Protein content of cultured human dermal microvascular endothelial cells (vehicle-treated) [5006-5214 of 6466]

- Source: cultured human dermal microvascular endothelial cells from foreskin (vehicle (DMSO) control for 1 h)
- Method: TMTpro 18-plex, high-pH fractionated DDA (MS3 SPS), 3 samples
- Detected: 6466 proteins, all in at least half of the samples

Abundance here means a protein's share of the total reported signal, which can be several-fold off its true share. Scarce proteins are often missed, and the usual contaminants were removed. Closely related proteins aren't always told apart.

- CHURC1 (Protein Churchill) [Q8WUH1]: 21 ppm
- SLC2A1 (Solute carrier family 2, facilitated glucose transporter member 1) [P11166]: 21 ppm
- ZBTB11 (Zinc finger and BTB domain-containing protein 11) [O95625]: 21 ppm
- RICTOR (Rapamycin-insensitive companion of mTOR) [Q6R327]: 21 ppm
- SYF2 (Pre-mRNA-splicing factor SYF2) [O95926]: 21 ppm
- FADS3 (Fatty acid desaturase 3) [Q9Y5Q0]: 21 ppm
- ALKBH5 (RNA demethylase ALKBH5) [Q6P6C2]: 21 ppm
- RBM45 (RNA-binding protein 45) [Q8IUH3]: 21 ppm
- DDA1 (DET1- and DDB1-associated protein 1) [Q9BW61]: 21 ppm
- MRPL55 (Large ribosomal subunit protein mL55) [Q7Z7F7]: 21 ppm
- ZFP91 (E3 ubiquitin-protein ligase ZFP91) [Q96JP5]: 21 ppm
- RSRC2 (Arginine/serine-rich coiled-coil protein 2) [Q7L4I2]: 20 ppm
- SNX8 (Sorting nexin-8) [Q9Y5X2]: 20 ppm
- TXNIP (Thioredoxin-interacting protein) [Q9H3M7]: 20 ppm
- CD38 (ADP-ribosyl cyclase/cyclic ADP-ribose hydrolase 1) [P28907]: 20 ppm
- MARCHF5 (E3 ubiquitin-protein ligase MARCHF5) [Q9NX47]: 20 ppm
- ITPK1 (Inositol-tetrakisphosphate 1-kinase) [Q13572]: 20 ppm
- LYSMD2 (LysM and putative peptidoglycan-binding domain-containing protein 2) [Q8IV50]: 20 ppm
- TLNRD1 (Talin rod domain-containing protein 1) [Q9H1K6]: 20 ppm
- NAA30 (N-alpha-acetyltransferase 30) [Q147X3]: 20 ppm
- CDK5RAP1 (Mitochondrial tRNA methylthiotransferase CDK5RAP1) [Q96SZ6]: 20 ppm
- JAM3 (Junctional adhesion molecule C) [Q9BX67]: 20 ppm
- DCAF6 (DDB1- and CUL4-associated factor 6) [Q58WW2]: 20 ppm
- CASP8 (Caspase-8) [Q14790]: 20 ppm
- CRTC2 (CREB-regulated transcription coactivator 2) [Q53ET0]: 20 ppm
- SOX18 (Transcription factor SOX-18) [P35713]: 20 ppm
- RBPJ (Recombining binding protein suppressor of hairless) [Q06330]: 20 ppm
- SLC35C1 (GDP-fucose transporter 1) [Q96A29]: 20 ppm
- FAM89A (Protein FAM89A) [Q96GI7]: 20 ppm
- SARS2 (Serine--tRNA ligase, mitochondrial) [Q9NP81]: 20 ppm
- RERE (Arginine-glutamic acid dipeptide repeats protein) [Q9P2R6]: 20 ppm
- MTMR3 (Phosphatidylinositol-3,5-bisphosphate 3-phosphatase MTMR3) [Q13615]: 20 ppm
- CTDSPL2 (CTD small phosphatase-like protein 2) [Q05D32]: 20 ppm
- COQ5 (2-methoxy-6-polyprenyl-1,4-benzoquinol methylase, mitochondrial) [Q5HYK3]: 20 ppm
- ELK3 (ETS domain-containing protein Elk-3) [P41970]: 20 ppm
- PDE8A (High affinity cAMP-specific and IBMX-insensitive 3',5'-cyclic phosphodiesterase 8A) [O60658]: 20 ppm
- SRGAP1 (SLIT-ROBO Rho GTPase-activating protein 1) [Q7Z6B7]: 20 ppm
- PKIA (cAMP-dependent protein kinase inhibitor alpha) [P61925]: 20 ppm
- EFCAB14 (EF-hand calcium-binding domain-containing protein 14) [O75071]: 20 ppm
- DGKQ (Diacylglycerol kinase theta) [P52824]: 20 ppm
- SHMT1 (Serine hydroxymethyltransferase, cytosolic) [P34896]: 20 ppm
- GCSH (Glycine cleavage system H protein, mitochondrial) [P23434]: 20 ppm
- CPSF4 (Cleavage and polyadenylation specificity factor subunit 4) [O95639]: 20 ppm
- ZNF280C (Zinc finger protein 280C) [Q8ND82]: 20 ppm
- HMCES (Abasic site processing protein HMCES) [Q96FZ2]: 20 ppm
- ULK3 (Serine/threonine-protein kinase ULK3) [Q6PHR2]: 20 ppm
- ZER1 (Protein zer-1 homolog) [Q7Z7L7]: 20 ppm
- TIMM17B (Mitochondrial import inner membrane translocase subunit Tim17-B) [O60830]: 20 ppm
- NCOA3 (Nuclear receptor coactivator 3) [Q9Y6Q9]: 20 ppm
- BAG1 (BAG family molecular chaperone regulator 1) [Q99933]: 20 ppm
- QTRT1 (Queuine tRNA-ribosyltransferase catalytic subunit 1) [Q9BXR0]: 20 ppm
- ZNHIT6 (Box C/D snoRNA protein 1) [Q9NWK9]: 20 ppm
- CCDC174 (Coiled-coil domain-containing protein 174) [Q6PII3]: 20 ppm
- SESN2 (Sestrin-2) [P58004]: 20 ppm
- DMTN (Dematin) [Q08495]: 20 ppm
- CUTA (Protein CutA) [O60888]: 20 ppm
- TNFAIP8 (Tumor necrosis factor alpha-induced protein 8) [O95379]: 20 ppm
- SLC30A6 (Zinc transporter 6) [Q6NXT4]: 20 ppm
- VANGL1 (Vang-like protein 1) [Q8TAA9]: 20 ppm
- SPATA20 (Spermatogenesis-associated protein 20) [Q8TB22]: 20 ppm
- ACVRL1 (Activin receptor type-1-like) [P37023]: 20 ppm
- SKA3 (Spindle and kinetochore-associated protein 3) [Q8IX90]: 20 ppm
- BORCS7 (BLOC-1-related complex subunit 7) [Q96B45]: 20 ppm
- MRPL10 (Large ribosomal subunit protein uL10m) [Q7Z7H8]: 19 ppm
- MAPK11 (Mitogen-activated protein kinase 11) [Q15759]: 19 ppm
- METTL2B (tRNA N(3)-cytidine methyltransferase METTL2B) [Q6P1Q9]: 19 ppm
- C1D (Nuclear nucleic acid-binding protein C1D) [Q13901]: 19 ppm
- YIF1B (Protein YIF1B) [Q5BJH7]: 19 ppm
- CCND1 (G1/S-specific cyclin-D1) [P24385]: 19 ppm
- OSBPL2 (Oxysterol-binding protein-related protein 2) [Q9H1P3]: 19 ppm
- SELENOO (Protein adenylyltransferase SelO, mitochondrial) [Q9BVL4]: 19 ppm
- ABHD12 (Lysophosphatidylserine lipase ABHD12) [Q8N2K0]: 19 ppm
- MSRB3 (Methionine-R-sulfoxide reductase B3) [Q8IXL7]: 19 ppm
- VMP1 (Vacuole membrane protein 1) [Q96GC9]: 19 ppm
- GUF1 (Translation factor GUF1, mitochondrial) [Q8N442]: 19 ppm
- TRAPPC5 (Trafficking protein particle complex subunit 5) [Q8IUR0]: 19 ppm
- BLOC1S4 (Biogenesis of lysosome-related organelles complex 1 subunit 4) [Q9NUP1]: 19 ppm
- ATP6V0A2 (V-type proton ATPase 116 kDa subunit a 2) [Q9Y487]: 19 ppm
- NACC1 (Nucleus accumbens-associated protein 1) [Q96RE7]: 19 ppm
- THEMIS2 (Protein THEMIS2) [Q5TEJ8]: 19 ppm
- C2CD2 (C2 domain-containing protein 2) [Q9Y426]: 19 ppm
- RPL37 (Large ribosomal subunit protein eL37) [P61927]: 19 ppm
- CEP131 (Centrosomal protein of 131 kDa) [Q9UPN4]: 19 ppm
- OXR1 (Oxidation resistance protein 1) [Q8N573]: 19 ppm
- TMEM68 (DGAT1/2-independent enzyme synthesizing storage lipids) [Q96MH6]: 19 ppm
- SLC7A5 (Large neutral amino acids transporter small subunit 1) [Q01650]: 19 ppm
- RETREG3 (Reticulophagy regulator 3) [Q86VR2]: 19 ppm
- DCLK1 (Serine/threonine-protein kinase DCLK1) [O15075]: 19 ppm
- FBXW11 (F-box/WD repeat-containing protein 11) [Q9UKB1]: 19 ppm
- CIZ1 (Cip1-interacting zinc finger protein) [Q9ULV3]: 19 ppm
- ABI3BP (Target of Nesh-SH3) [Q7Z7G0]: 19 ppm
- POLA1 (DNA polymerase alpha catalytic subunit) [P09884]: 19 ppm
- GBA2 (Non-lysosomal glucosylceramidase) [Q9HCG7]: 19 ppm
- UNC93B1 (Protein unc-93 homolog B1) [Q9H1C4]: 19 ppm
- TMEM115 (Transmembrane protein 115) [Q12893]: 19 ppm
- LRRC32 (Transforming growth factor beta activator LRRC32) [Q14392]: 19 ppm
- ITFG1 (T-cell immunomodulatory protein) [Q8TB96]: 19 ppm
- PRUNE1 (Exopolyphosphatase PRUNE1) [Q86TP1]: 19 ppm
- IBA57 (Iron-sulfur cluster assembly factor IBA57, mitochondrial) [Q5T440]: 19 ppm
- AP5Z1 (AP-5 complex subunit zeta-1) [O43299]: 19 ppm
- ZFYVE21 (Zinc finger FYVE domain-containing protein 21) [Q9BQ24]: 19 ppm
- VAMP3 (Vesicle-associated membrane protein 3) [Q15836]: 19 ppm
- SIRT1 (NAD-dependent protein deacetylase sirtuin-1) [Q96EB6]: 19 ppm
- MAP3K11 (Mitogen-activated protein kinase kinase kinase 11) [Q16584]: 19 ppm
- CKB (Creatine kinase B-type) [P12277]: 19 ppm
- PSMB8 (Proteasome subunit beta type-8) [P28062]: 19 ppm
- MRGBP (MRG/MORF4L-binding protein) [Q9NV56]: 19 ppm
- PHYKPL (5-phosphohydroxy-L-lysine phospho-lyase) [Q8IUZ5]: 19 ppm
- SMYD2 (N-lysine methyltransferase SMYD2) [Q9NRG4]: 19 ppm
- MAP2K3 (Dual specificity mitogen-activated protein kinase kinase 3) [P46734]: 19 ppm
- NDUFAF6 (NADH dehydrogenase (ubiquinone) complex I, assembly factor 6) [Q330K2]: 19 ppm
- ZNF800 (Zinc finger protein 800) [Q2TB10]: 19 ppm
- SCO2 (Protein SCO2 homolog, mitochondrial) [O43819]: 19 ppm
- RABL2B (Rab-like protein 2B) [Q9UNT1]: 19 ppm
- PARG (Poly(ADP-ribose) glycohydrolase) [Q86W56]: 19 ppm
- DOHH (Deoxyhypusine hydroxylase) [Q9BU89]: 19 ppm
- LPIN2 (Phosphatidate phosphatase LPIN2) [Q92539]: 19 ppm
- SPINDOC (Spindlin interactor and repressor of chromatin-binding protein) [Q9BUA3]: 19 ppm
- INO80C (INO80 complex subunit C) [Q6PI98]: 19 ppm
- PAXIP1 (PAX-interacting protein 1) [Q6ZW49]: 19 ppm
- PHYH (Phytanoyl-CoA dioxygenase, peroxisomal) [O14832]: 19 ppm
- AMZ2 (Archaemetzincin-2) [Q86W34]: 19 ppm
- TTC33 (Tetratricopeptide repeat protein 33) [Q6PID6]: 19 ppm
- ORC4 (Origin recognition complex subunit 4) [O43929]: 19 ppm
- KCMF1 (E3 ubiquitin-protein ligase KCMF1) [Q9P0J7]: 19 ppm
- RBMX2 (RNA-binding motif protein, X-linked 2) [Q9Y388]: 19 ppm
- DAXX (Death domain-associated protein 6) [Q9UER7]: 18 ppm
- R3HDM1 (R3H domain-containing protein 1) [Q15032]: 18 ppm
- TMEM231 (Transmembrane protein 231) [Q9H6L2]: 18 ppm
- GALNT18 (Polypeptide N-acetylgalactosaminyltransferase 18) [Q6P9A2]: 18 ppm
- AGTPBP1 (Cytosolic carboxypeptidase 1) [Q9UPW5]: 18 ppm
- RBM23 (Probable RNA-binding protein 23) [Q86U06]: 18 ppm
- PIGN (GPI ethanolamine phosphate transferase 1) [O95427]: 18 ppm
- ZNF346 (Zinc finger protein 346) [Q9UL40]: 18 ppm
- ANKIB1 (Ankyrin repeat and IBR domain-containing protein 1) [Q9P2G1]: 18 ppm
- PPCDC (Phosphopantothenoylcysteine decarboxylase) [Q96CD2]: 18 ppm
- LENG8 (Leukocyte receptor cluster member 8) [Q96PV6]: 18 ppm
- NUBP2 (Cytosolic Fe-S cluster assembly factor NUBP2) [Q9Y5Y2]: 18 ppm
- PRKAR1B (cAMP-dependent protein kinase type I-beta regulatory subunit) [P31321]: 18 ppm
- LATS1 (Serine/threonine-protein kinase LATS1) [O95835]: 18 ppm
- COLGALT2 (Procollagen galactosyltransferase 2) [Q8IYK4]: 18 ppm
- DYNLL2 (Dynein light chain 2, cytoplasmic) [Q96FJ2]: 18 ppm
- HAUS5 (HAUS augmin-like complex subunit 5) [O94927]: 18 ppm
- ZNRD2 (Protein ZNRD2) [O60232]: 18 ppm
- MX1 (Interferon-induced GTP-binding protein Mx1) [P20591]: 18 ppm
- ARL8B (ADP-ribosylation factor-like protein 8B) [Q9NVJ2]: 18 ppm
- GABPB1 (GA-binding protein subunit beta-1) [Q06547]: 18 ppm
- FUCA1 (Tissue alpha-L-fucosidase) [P04066]: 18 ppm
- TRIT1 (tRNA dimethylallyltransferase) [Q9H3H1]: 18 ppm
- BCKDHB (2-oxoisovalerate dehydrogenase subunit beta, mitochondrial) [P21953]: 18 ppm
- ERO1B (ERO1-like protein beta) [Q86YB8]: 18 ppm
- ACBD6 (Acyl-CoA-binding domain-containing protein 6) [Q9BR61]: 18 ppm
- PTPRM (Receptor-type tyrosine-protein phosphatase mu) [P28827]: 18 ppm
- NSMCE1 (Non-structural maintenance of chromosomes element 1 homolog) [Q8WV22]: 18 ppm
- EMC10 (ER membrane protein complex subunit 10) [Q5UCC4]: 18 ppm
- TBCC (Tubulin-specific chaperone C) [Q15814]: 18 ppm
- CXorf38 (Uncharacterized protein CXorf38) [Q8TB03]: 18 ppm
- NOB1 (RNA-binding protein NOB1) [Q9ULX3]: 18 ppm
- TSSC4 (U5 small nuclear ribonucleoprotein TSSC4) [Q9Y5U2]: 18 ppm
- MGARP (Protein MGARP) [Q8TDB4]: 18 ppm
- SLC25A20 (Mitochondrial carnitine/acylcarnitine carrier protein) [O43772]: 18 ppm
- NISCH (Nischarin) [Q9Y2I1]: 18 ppm
- CA4 (Carbonic anhydrase 4) [P22748]: 18 ppm
- ART4 (Ecto-ADP-ribosyltransferase 4) [Q93070]: 18 ppm
- RBL2 (Retinoblastoma-like protein 2) [Q08999]: 18 ppm
- XPO6 (Exportin-6) [Q96QU8]: 18 ppm
- MED1 (Mediator of RNA polymerase II transcription subunit 1) [Q15648]: 18 ppm
- C6orf47 (Uncharacterized protein C6orf47) [O95873]: 18 ppm
- TCN2 (Transcobalamin-2) [P20062]: 18 ppm
- IDUA (Alpha-L-iduronidase) [P35475]: 18 ppm
- SETD1A (Histone-lysine N-methyltransferase SETD1A) [O15047]: 18 ppm
- IFT74 (Intraflagellar transport protein 74 homolog) [Q96LB3]: 18 ppm
- ARL5A (ADP-ribosylation factor-like protein 5A) [Q9Y689]: 18 ppm
- SHKBP1 (SH3KBP1-binding protein 1) [Q8TBC3]: 18 ppm
- ZNF318 (Zinc finger protein 318) [Q5VUA4]: 18 ppm
- ZNF428 (Zinc finger protein 428) [Q96B54]: 18 ppm
- ATG9A (Autophagy-related protein 9A) [Q7Z3C6]: 18 ppm
- PLCL2 (Inactive phospholipase C-like protein 2) [Q9UPR0]: 18 ppm
- FAM89B (Leucine repeat adapter protein 25) [Q8N5H3]: 18 ppm
- KCTD3 (BTB/POZ domain-containing protein KCTD3) [Q9Y597]: 18 ppm
- TMEM185B (Transmembrane protein 185B) [Q9H7F4]: 18 ppm
- TEPSIN (AP-4 complex accessory subunit Tepsin) [Q96N21]: 18 ppm
- UTP25 (U3 small nucleolar RNA-associated protein 25 homolog) [Q68CQ4]: 18 ppm
- BUD13 (BUD13 homolog) [Q9BRD0]: 18 ppm
- NADSYN1 (Glutamine-dependent NAD(+) synthetase) [Q6IA69]: 18 ppm
- GTF2H3 (General transcription factor IIH subunit 3) [Q13889]: 17 ppm
- AGPAT2 (1-acyl-sn-glycerol-3-phosphate acyltransferase beta) [O15120]: 17 ppm
- NPM3 (Nucleoplasmin-3) [O75607]: 17 ppm
- CDR2L (Cerebellar degeneration-related protein 2-like) [Q86X02]: 17 ppm
- RPS6KB1 (Ribosomal protein S6 kinase beta-1) [P23443]: 17 ppm
- ADAMTS7 (A disintegrin and metalloproteinase with thrombospondin motifs 7) [Q9UKP4]: 17 ppm
- TRPC6 (Short transient receptor potential channel 6) [Q9Y210]: 17 ppm
- ZNF444 (Zinc finger protein 444) [Q8N0Y2]: 17 ppm
- PPP1R37 (Protein phosphatase 1 regulatory subunit 37) [O75864]: 17 ppm
- GON7 (EKC/KEOPS complex subunit GON7) [Q9BXV9]: 17 ppm
- BUD23 (18S rRNA (guanine-N(7))-methyltransferase) [O43709]: 17 ppm
- CLCN3 (H(+)/Cl(-) exchange transporter 3) [P51790]: 17 ppm
- SGPL1 (Sphingosine-1-phosphate lyase 1) [O95470]: 17 ppm
- ELP6 (Elongator complex protein 6) [Q0PNE2]: 17 ppm
- RELB (Transcription factor RelB) [Q01201]: 17 ppm
- EXOSC4 (Exosome complex component RRP41) [Q9NPD3]: 17 ppm
- TRIM27 (Zinc finger protein RFP) [P14373]: 17 ppm
- ARL6IP6 (ADP-ribosylation factor-like protein 6-interacting protein 6) [Q8N6S5]: 17 ppm
- RALGPS2 (Ras-specific guanine nucleotide-releasing factor RalGPS2) [Q86X27]: 17 ppm
- COL4A1 (Collagen alpha-1(IV) chain) [P02462]: 17 ppm
- ROBO4 (Roundabout homolog 4) [Q8WZ75]: 17 ppm
- NMRAL1 (NmrA-like family domain-containing protein 1) [Q9HBL8]: 17 ppm
- PHRF1 (PHD and RING finger domain-containing protein 1) [Q9P1Y6]: 17 ppm
- IFNGR1 (Interferon gamma receptor 1) [P15260]: 17 ppm